Caenorhabditis elegans knl-2 (Kinetochore null protein 2)

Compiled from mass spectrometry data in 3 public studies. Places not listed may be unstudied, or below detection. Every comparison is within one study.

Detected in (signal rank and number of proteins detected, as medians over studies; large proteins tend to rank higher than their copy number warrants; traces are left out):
* young adult: no. 3800 of 5400 (1 study)

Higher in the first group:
* day 6 vs day 0, wild type [insoluble protein aggregates from Caenorhabditis elegans]: quantified only in wt D6 (n=3)
* cisplatin (300 ug/ml, 6 h) vs untreated, in sek-1 mutants [1-day-old adult Caenorhabditis elegans sek-1 mutant worms]: 1.4x (n=4)

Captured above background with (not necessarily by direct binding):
* UV-crosslinked vs non-crosslinked oligo(dT) capture, vhl-1(ok161) mutant [oligo(dT) pull-downs from young adult vhl-1(ok161) mutant Caenorhabditis elegans worms]: quantified only in vhl-1 crosslinked (n=2)